NRG1 (Transcriptional regulator NRG1), Candida albicans

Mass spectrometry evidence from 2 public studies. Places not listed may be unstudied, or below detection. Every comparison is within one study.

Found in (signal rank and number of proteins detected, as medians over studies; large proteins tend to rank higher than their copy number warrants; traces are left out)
• cultured cells | #2000 of 3900 (2 studies, 780 to 3200)

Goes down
• 15 min copper stress vs before copper, wild type — Candida albicans cells — 1.5× (n=3)
• 60 min copper stress vs before copper, wild type — Candida albicans cells — 1.8× (n=2)